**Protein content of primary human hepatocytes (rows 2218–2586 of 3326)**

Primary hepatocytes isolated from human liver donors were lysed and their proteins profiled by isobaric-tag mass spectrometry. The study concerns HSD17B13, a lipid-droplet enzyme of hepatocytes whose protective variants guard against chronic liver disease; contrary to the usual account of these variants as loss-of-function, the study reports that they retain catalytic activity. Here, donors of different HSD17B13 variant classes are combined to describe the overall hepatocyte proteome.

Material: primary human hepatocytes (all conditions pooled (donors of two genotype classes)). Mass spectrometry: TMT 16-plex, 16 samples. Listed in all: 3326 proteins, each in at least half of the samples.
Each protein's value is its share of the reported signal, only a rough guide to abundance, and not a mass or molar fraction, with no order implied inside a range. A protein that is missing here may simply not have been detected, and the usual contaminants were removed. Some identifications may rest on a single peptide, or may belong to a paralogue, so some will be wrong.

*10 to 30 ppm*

| gene | description |
| --- | --- |
| ABCB6 | ATP-binding cassette sub-family B member 6 |
| ABCC3 | ATP-binding cassette sub-family C member 3 |
| ABHD12 | Lysophosphatidylserine lipase ABHD12 |
| ABHD16A | Phosphatidylserine lipase ABHD16A |
| ACIN1 | Apoptotic chromatin condensation inducer in the nucleus |
| ADSS2 | Adenylosuccinate synthetase isozyme 2 |
| APBB1IP | Amyloid beta A4 precursor protein-binding family B member 1-interacting protein |
| ARL8B | ADP-ribosylation factor-like protein 8B |
| ATAD1 | Outer mitochondrial transmembrane helix translocase |
| ATP2A1 | Sarcoplasmic/endoplasmic reticulum calcium ATPase 1 |
| ATP6V1H | V-type proton ATPase subunit H |
| ATPAF1 | ATP synthase mitochondrial F1 complex assembly factor 1 |
| ATPAF2 | ATP synthase mitochondrial F1 complex assembly factor 2 |
| BABAM1 | BRISC and BRCA1-A complex member 1 |
| BAG2 | BAG family molecular chaperone regulator 2 |
| BCLAF1 | Bcl-2-associated transcription factor 1 |
| BICDL2 | BICD family-like cargo adapter 2 |
| BROX | BRO1 domain-containing protein BROX |
| CA14 | Carbonic anhydrase 14 |
| CAD | Multifunctional protein CAD |
| CAPN5 | Calpain-5 |
| CAPZA3 | F-actin-capping protein subunit alpha-3 |
| CCDC22 | Coiled-coil domain-containing protein 22 |
| CCDC90B | Coiled-coil domain-containing protein 90B, mitochondrial |
| CCDC93 | Coiled-coil domain-containing protein 93 |
| CD9 | CD9 antigen |
| CDH1 | Cadherin-1 |
| CDH22 | Cadherin-22 |
| CDIPT | CDP-diacylglycerol--inositol 3-phosphatidyltransferase |
| CDK13 | Cyclin-dependent kinase 13 |
| CHMP1B | Charged multivesicular body protein 1b |
| CHMP2A | Charged multivesicular body protein 2a |
| CIRBP | Cold-inducible RNA-binding protein |
| CLIP1 | CAP-Gly domain-containing linker protein 1 |
| CMC2 | COX assembly mitochondrial protein 2 homolog |
| COL6A1 | Collagen alpha-1(VI) chain |
| COMMD9 | COMM domain-containing protein 9 |
| CSNK1E | Casein kinase I isoform epsilon |
| D2HGDH | D-2-hydroxyglutarate dehydrogenase, mitochondrial |
| DAP | Death-associated protein 1 |
| DCAKD | Dephospho-CoA kinase domain-containing protein |
| DCTN3 | Dynactin subunit 3 |
| DEK | Protein DEK |
| DGAT1 | Diacylglycerol O-acyltransferase 1 |
| DHODH | Dihydroorotate dehydrogenase (quinone), mitochondrial |
| DHX29 | ATP-dependent RNA helicase DHX29 |
| DNAJC7 | DnaJ homolog subfamily C member 7 |
| DPM3 | Dolichol-phosphate mannosyltransferase subunit 3 |
| DTYMK | Thymidylate kinase |
| DYSF | Dysferlin |
| EGLN1 | Egl nine homolog 1 |
| EIF2B1 | Translation initiation factor eIF2B subunit alpha |
| EIF3M | Eukaryotic translation initiation factor 3 subunit M |
| EMC2 | ER membrane protein complex subunit 2 |
| ENPEP | Glutamyl aminopeptidase |
| EPS15 | Epidermal growth factor receptor substrate 15 |
| ERO1B | ERO1-like protein beta |
| FAM107B | Protein FAM107B |
| FAM98A | Protein FAM98A |
| FBXO2 | F-box only protein 2 |
| FMC1 | Protein FMC1 homolog |
| GALNT1 | Polypeptide N-acetylgalactosaminyltransferase 1 |
| GAR1 | H/ACA ribonucleoprotein complex subunit 1 |
| GGACT | Gamma-glutamylaminecyclotransferase |
| GNAI1 | Guanine nucleotide-binding protein G(i) subunit alpha-1 |
| GOLGA2 | Golgin subfamily A member 2 |
| GOLGB1 | Golgin subfamily B member 1 |
| GOLM1 | Golgi membrane protein 1 |
| GPT2 | Alanine aminotransferase 2 |
| GSTT1 | Glutathione S-transferase theta-1 |
| H1-1 | Histone H1.1 |
| HBS1L | HBS1-like protein |
| HERC4 | Probable E3 ubiquitin-protein ligase HERC4 |
| HIP1R | Huntingtin-interacting protein 1-related protein |
| HNRNPA0 | Heterogeneous nuclear ribonucleoprotein A0 |
| ICAM1 | Intercellular adhesion molecule 1 |
| IER3IP1 | Immediate early response 3-interacting protein 1 |
| IGKV2-40 | Immunoglobulin kappa variable 2-40 |
| IGLC2 | Immunoglobulin lambda constant 2 |
| IL1RAP | Interleukin-1 receptor accessory protein |
| IMPA2 | Inositol monophosphatase 2 |
| INF2 | Inverted formin-2 |
| ITPRID2 | Protein ITPRID2 |
| JPT2 | Jupiter microtubule associated homolog 2 |
| KANK1 | KN motif and ankyrin repeat domain-containing protein 1 |
| KLHL34 | Kelch-like protein 34 |
| KPNA6 | Importin subunit alpha-7 |
| LCN2 | Neutrophil gelatinase-associated lipocalin |
| LMF2 | Lipase maturation factor 2 |
| LUC7L3 | Luc7-like protein 3 |
| MAVS | Mitochondrial antiviral-signaling protein |
| MCAT | Malonyl-CoA-acyl carrier protein transacylase, mitochondrial |
| MON2 | Protein MON2 homolog |
| MRE11 | Double-strand break repair protein MRE11 |
| MRPL44 | Large ribosomal subunit protein mL44 |
| MRPL53 | Large ribosomal subunit protein mL53 |
| MYG1 | MYG1 exonuclease |
| MYH1 | Myosin-1 |
| MYO1D | Unconventional myosin-Id |
| NAGA | Alpha-N-acetylgalactosaminidase |
| NAGS | N-acetylglutamate synthase, mitochondrial |
| NBEA | Neurobeachin |
| NCKAP1 | Nck-associated protein 1 |
| NDRG1 | Protein NDRG1 |
| NECTIN2 | Nectin-2 |
| NEDD8 | Ubiquitin-like protein NEDD8 |
| NOP2 | 28S rRNA (cytosine(4447)-C(5))-methyltransferase |
| NPTN | Neuroplastin |
| NT5C3A | Cytosolic 5'-nucleotidase 3A |
| NUBPL | Iron-sulfur cluster transfer protein NUBPL |
| NUDCD2 | NudC domain-containing protein 2 |
| NUDT8 | Mitochondrial coenzyme A diphosphatase NUDT8 |
| NUP98 | Nuclear pore complex protein Nup98-Nup96 |
| NUTF2 | Nuclear transport factor 2 |
| OLFML1 | Olfactomedin-like protein 1 |
| PALMD | Palmdelphin |
| PBDC1 | Protein PBDC1 |
| PCNP | PEST proteolytic signal-containing nuclear protein |
| PDCD5 | Programmed cell death protein 5 |
| PDZD2 | PDZ domain-containing protein 2 |
| PEX16 | Peroxisomal membrane protein PEX16 |
| PIR | Pirin |
| PLA2G12B | Group XIIB secretory phospholipase A2-like protein |
| PNPLA6 | Patatin-like phospholipase domain-containing protein 6 |
| POTEJ | POTE ankyrin domain family member J |
| PPFIBP2 | Liprin-beta-2 |
| PPP1CB | Serine/threonine-protein phosphatase PP1-beta catalytic subunit |
| PPP2R5A | Serine/threonine-protein phosphatase 2A 56 kDa regulatory subunit alpha isoform |
| PRG4 | Proteoglycan 4 |
| PSME3 | Proteasome activator complex subunit 3 |
| PSME4 | Proteasome activator complex subunit 4 |
| RAB4A | Ras-related protein Rab-4A |
| RABGGTB | Geranylgeranyl transferase type-2 subunit beta |
| RANBP2 | E3 SUMO-protein ligase RanBP2 |
| RBBP4 | Histone-binding protein RBBP4 |
| RBM17 | Splicing factor 45 |
| RECQL | ATP-dependent DNA helicase Q1 |
| RHEB | GTP-binding protein Rheb |
| RMND1 | Required for meiotic nuclear division protein 1 homolog |
| RNASET2 | Ribonuclease T2 |
| RNF114 | E3 ubiquitin-protein ligase RNF114 |
| RNF130 | E3 ubiquitin-protein ligase RNF130 |
| RNF213 | E3 ubiquitin-protein ligase RNF213 |
| ROCK2 | Rho-associated protein kinase 2 |
| RPA1 | Replication protein A 70 kDa DNA-binding subunit |
| RPGRIP1 | X-linked retinitis pigmentosa GTPase regulator-interacting protein 1 |
| RRP12 | RRP12-like protein |
| RTN4IP1 | NAD(P)H oxidoreductase RTN4IP1, mitochondrial |
| RUFY1 | RUN and FYVE domain-containing protein 1 |
| RUSF1 | RUS family member 1 |
| SAMHD1 | Deoxynucleoside triphosphate triphosphohydrolase SAMHD1 |
| SC5D | Lathosterol oxidase |
| SEC14L4 | SEC14-like protein 4 |
| SEC16A | Protein transport protein Sec16A |
| SEPHS1 | Selenide, water dikinase 1 |
| SEPTIN6 | Septin-6 |
| SERPINA7 | Thyroxine-binding globulin |
| SLTM | SAFB-like transcription modulator |
| SMS | Spermine synthase |
| SNRPB | Small nuclear ribonucleoprotein-associated proteins B and B' |
| SNX12 | Sorting nexin-12 |
| SPAG9 | C-Jun-amino-terminal kinase-interacting protein 4 |
| SRSF10 | Serine/arginine-rich splicing factor 10 |
| SRSF8 | Serine/arginine-rich splicing factor 8 |
| SRXN1 | Sulfiredoxin-1 |
| STAT2 | Signal transducer and activator of transcription 2 |
| SUGCT | Succinyl-CoA:glutarate CoA-transferase |
| SULT1A2 | Sulfotransferase 1A2 |
| SUMO1 | Small ubiquitin-related modifier 1 |
| TANK | TRAF family member-associated NF-kappa-B activator |
| TBCB | Tubulin-folding cofactor B |
| TCEA1 | Transcription elongation factor A protein 1 |
| TIMM8B | Mitochondrial import inner membrane translocase subunit Tim8 B |
| TMEM263 | Transmembrane protein 263 |
| TMEM41B | Transmembrane protein 41B |
| TMEM82 | Transmembrane protein 82 |
| TOM1 | Target of Myb1 membrane trafficking protein |
| TOMM20 | Mitochondrial import receptor subunit TOM20 homolog |
| TOMM22 | Mitochondrial import receptor subunit TOM22 homolog |
| TOR1B | Torsin-1B |
| TPST2 | Protein-tyrosine sulfotransferase 2 |
| UBA3 | NEDD8-activating enzyme E1 catalytic subunit |
| UBA5 | Ubiquitin-like modifier-activating enzyme 5 |
| UCHL5 | Ubiquitin carboxyl-terminal hydrolase isozyme L5 |
| UNC13D | Protein unc-13 homolog D |
| USP7 | Ubiquitin carboxyl-terminal hydrolase 7 |
| VAMP7 | Vesicle-associated membrane protein 7 |
| VBP1 | Prefoldin subunit 3 |
| VSNL1 | Visinin-like protein 1 |
| XPO7 | Exportin-7 |
| YME1L1 | ATP-dependent zinc metalloprotease YME1L1 |

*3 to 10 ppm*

| symbol | name |
| --- | --- |
| AAMDC | Mth938 domain-containing protein |
| AARS2 | Alanine--tRNA ligase, mitochondrial |
| ABCA8 | ABC-type organic anion transporter ABCA8 |
| ABCB4 | Phosphatidylcholine translocator ABCB4 |
| ABCB8 | Mitochondrial potassium channel ATP-binding subunit |
| ACMSD | 2-amino-3-carboxymuconate-6-semialdehyde decarboxylase |
| AFM | Afamin |
| AKT2 | RAC-beta serine/threonine-protein kinase |
| ALAS1 | 5-aminolevulinate synthase, non-specific, mitochondrial |
| ALYREF | THO complex subunit 4 |
| ANXA1 | Annexin A1 |
| AP3M1 | AP-3 complex subunit mu-1 |
| APOL3 | Apolipoprotein L3 |
| APOM | Apolipoprotein M |
| ARFIP1 | Arfaptin-1 |
| ARSI | Arylsulfatase I |
| ATP11C | Phospholipid-transporting ATPase IG |
| ATRIP | ATR-interacting protein |
| AZU1 | Azurocidin |
| BAD | Bcl2-associated agonist of cell death |
| C1RL | Complement C1r subcomponent-like protein |
| C2 | Complement C2 |
| C4B | Complement C4-B |
| C6 | Complement component C6 |
| CALCRL | Calcitonin gene-related peptide type 1 receptor |
| CASK | Peripheral plasma membrane protein CASK |
| CCAR1 | Cell division cycle and apoptosis regulator protein 1 |
| CCDC168 | Leucine-rich repeat transmembrane protein CCDC168 |
| CEACAM1 | Cell adhesion molecule CEACAM1 |
| CLIP4 | CAP-Gly domain-containing linker protein 4 |
| CNOT11 | CCR4-NOT transcription complex subunit 11 |
| CNRIP1 | CB1 cannabinoid receptor-interacting protein 1 |
| COPS2 | COP9 signalosome complex subunit 2 |
| CORO1A | Coronin-1A |
| COX20 | Cytochrome c oxidase assembly protein COX20, mitochondrial |
| CPVL | Probable serine carboxypeptidase CPVL |
| CSNK2B | Casein kinase II subunit beta |
| CUL5 | Cullin-5 |
| CYP2J2 | Cytochrome P450 2J2 |
| DCPS | m7GpppX diphosphatase |
| DDX18 | ATP-dependent RNA helicase DDX18 |
| DDX23 | Probable ATP-dependent RNA helicase DDX23 |
| DDX46 | Probable ATP-dependent RNA helicase DDX46 |
| DMAC2L | ATP synthase subunit s, mitochondrial |
| DNAH11 | Dynein axonemal heavy chain 11 |
| DNAJC1 | DnaJ homolog subfamily C member 1 |
| DYNLRB1 | Dynein light chain roadblock-type 1 |
| ECE1 | Endothelin-converting enzyme 1 |
| EIF2B4 | Translation initiation factor eIF2B subunit delta |
| ENO2 | Gamma-enolase |
| EPB41 | Protein 4.1 |
| ERC1 | ELKS/Rab6-interacting/CAST family member 1 |
| ESYT2 | Extended synaptotagmin-2 |
| EXOSC1 | Exosome complex component CSL4 |
| FAM98B | Protein FAM98B |
| FHAD1 | Forkhead-associated domain-containing protein 1 |
| FITM2 | Acyl-coenzyme A diphosphatase FITM2 |
| GAPVD1 | GTPase-activating protein and VPS9 domain-containing protein 1 |
| GCHFR | GTP cyclohydrolase 1 feedback regulatory protein |
| GM2A | Ganglioside GM2 activator |
| GPS1 | COP9 signalosome complex subunit 1 |
| GRSF1 | G-rich sequence factor 1 |
| GSTA5 | Glutathione S-transferase A5 |
| GSTM4 | Glutathione S-transferase Mu 4 |
| H2AC21 | Histone H2A type 2-B |
| HACD2 | Very-long-chain (3R)-3-hydroxyacyl-CoA dehydratase 2 |
| HBD | Hemoglobin subunit delta |
| HMGN2 | Non-histone chromosomal protein HMG-17 |
| HS1BP3 | HCLS1-binding protein 3 |
| IFI35 | Interferon-induced 35 kDa protein |
| IFT27 | Intraflagellar transport protein 27 homolog |
| IGSF8 | Immunoglobulin superfamily member 8 |
| ILK | Scaffold protein ILK |
| ITGA5 | Integrin alpha-5 |
| KDM1A | Lysine-specific histone demethylase 1A |
| KPNA1 | Importin subunit alpha-5 |
| LCLAT1 | Lysocardiolipin acyltransferase 1 |
| LIMS2 | LIM and senescent cell antigen-like-containing domain protein 2 |
| LIPA | Lysosomal acid lipase/cholesteryl ester hydrolase |
| LMAN2L | VIP36-like protein |
| LMNB2 | Lamin-B2 |
| LNPK | Endoplasmic reticulum junction formation protein lunapark |
| LONP2 | Lon protease homolog 2, peroxisomal |
| LSM6 | U6 snRNA-associated Sm-like protein LSm6 |
| LYPLA2 | Acyl-protein thioesterase 2 |
| LYRM1 | LYR motif-containing protein 1 |
| MAP7 | Ensconsin |
| MPDU1 | Mannose-P-dolichol utilization defect 1 protein |
| MRPL3 | Large ribosomal subunit protein uL3m |
| MRPS18B | Small ribosomal subunit protein mS40 |
| MRPS9 | Small ribosomal subunit protein uS9m |
| MTIF2 | Translation initiation factor IF-2, mitochondrial |
| MTM1 | Myotubularin |
| MTREX | Exosome RNA helicase MTR4 |
| MYL1 | Myosin light chain 1/3, skeletal muscle isoform |
| NAP1L1 | Nucleosome assembly protein 1-like 1 |
| NAP1L4 | Nucleosome assembly protein 1-like 4 |
| NEK9 | Serine/threonine-protein kinase Nek9 |
| NMRAL1 | NmrA-like family domain-containing protein 1 |
| NUMA1 | Nuclear mitotic apparatus protein 1 |
| NUP205 | Nuclear pore complex protein Nup205 |
| NUP43 | Nucleoporin Nup43 |
| OMA1 | Metalloendopeptidase OMA1, mitochondrial |
| OSGEP | tRNA N6-adenosine threonylcarbamoyltransferase |
| P0DOX6 | Immunoglobulin mu heavy chain |
| PCDHGA9 | Protocadherin gamma-A9 |
| PDXP | Chronophin |
| PES1 | Pescadillo homolog |
| PHETA1 | Sesquipedalian-1 |
| PIN1 | Peptidyl-prolyl cis-trans isomerase NIMA-interacting 1 |
| PLEKHA6 | Pleckstrin homology domain-containing family A member 6 |
| PLEKHA7 | Pleckstrin homology domain-containing family A member 7 |
| PLIN5 | Perilipin-5 |
| PLOD3 | Multifunctional procollagen lysine hydroxylase and glycosyltransferase LH3 |
| PML | Protein PML |
| PPAN | Suppressor of SWI4 1 homolog |
| PPIG | Peptidyl-prolyl cis-trans isomerase G |
| PPM1G | Protein phosphatase 1G |
| PPOX | Protoporphyrinogen oxidase |
| PPP2R2A | Serine/threonine-protein phosphatase 2A 55 kDa regulatory subunit B alpha isoform |
| PRKAB2 | 5'-AMP-activated protein kinase subunit beta-2 |
| PRPF6 | Pre-mRNA-processing factor 6 |
| PTTG1IP | Pituitary tumor-transforming gene 1 protein-interacting protein |
| RALB | Ras-related protein Ral-B |
| RAP1GDS1 | Rap1 GTPase-GDP dissociation stimulator 1 |
| RBM39 | RNA-binding protein 39 |
| RCC1L | RCC1-like G exchanging factor-like protein |
| RIPK1 | Receptor-interacting serine/threonine-protein kinase 1 |
| RPE | Ribulose-phosphate 3-epimerase |
| RPS6KA3 | Ribosomal protein S6 kinase alpha-3 |
| SAA1 | Serum amyloid A-1 protein |
| SEC11A | Signal peptidase complex catalytic subunit SEC11A |
| SERPINB9 | Serpin B9 |
| SFT2D3 | Vesicle transport protein SFT2C |
| SHC1 | SHC-transforming protein 1 |
| SIAE | Sialate O-acetylesterase |
| SLC27A3 | Long-chain fatty acid transport protein 3 |
| SLC43A3 | Equilibrative nucleobase transporter 1 |
| SMAP2 | Stromal membrane-associated protein 2 |
| SNRPA1 | U2 small nuclear ribonucleoprotein A' |
| SNRPD3 | Small nuclear ribonucleoprotein Sm D3 |
| SNRPE | Small nuclear ribonucleoprotein E |
| SON | Protein SON |
| SPINK1 | Serine protease inhibitor Kazal-type 1 |
| SPRYD7 | SPRY domain-containing protein 7 |
| SUPT16H | FACT complex subunit SPT16 |
| SYNE1 | Nesprin-1 |
| SYPL1 | Synaptophysin-like protein 1 |
| TAPT1 | Transmembrane anterior posterior transformation protein 1 homolog |
| TIMM10 | Mitochondrial import inner membrane translocase subunit Tim10 |
| TM4SF4 | Transmembrane 4 L6 family member 4 |
| TMEM230 | Transmembrane protein 230 |
| TMEM245 | Transmembrane protein 245 |
| TMEM30A | Cell cycle control protein 50A |
| TMEM53 | Transmembrane protein 53 |
| TMLHE | Trimethyllysine dioxygenase, mitochondrial |
| TMX2 | Thioredoxin-related transmembrane protein 2 |
| TRIAP1 | TP53-regulated inhibitor of apoptosis 1 |
| TRPM3 | Transient receptor potential cation channel subfamily M member 3 |
| TSG101 | Tumor susceptibility gene 101 protein |
| TSSK4 | Testis-specific serine/threonine-protein kinase 4 |
| TXNL4A | Thioredoxin-like protein 4A |
| U2SURP | U2 snRNP-associated SURP motif-containing protein |
| UBA7 | Ubiquitin-like modifier-activating enzyme 7 |
| UBAC2 | Ubiquitin-associated domain-containing protein 2 |
| UBE2D1 | Ubiquitin-conjugating enzyme E2 D1 |
| UBE2E3 | Ubiquitin-conjugating enzyme E2 E3 |
| UBE4A | Ubiquitin conjugation factor E4 A |
| UBXN1 | UBX domain-containing protein 1 |
| UBXN4 | UBX domain-containing protein 4 |
| UNC45A | Protein unc-45 homolog A |
| UQCC2 | Ubiquinol-cytochrome c reductase complex assembly factor 2 |
| VASP | Vasodilator-stimulated phosphoprotein |
| VPS13A | Intermembrane lipid transfer protein VPS13A |
| XRN2 | 5'-3' exoribonuclease 2 |
| YKT6 | Synaptobrevin homolog YKT6 |
| ZNF326 | DBIRD complex subunit ZNF326 |
| ZRANB2 | Zinc finger Ran-binding domain-containing protein 2 |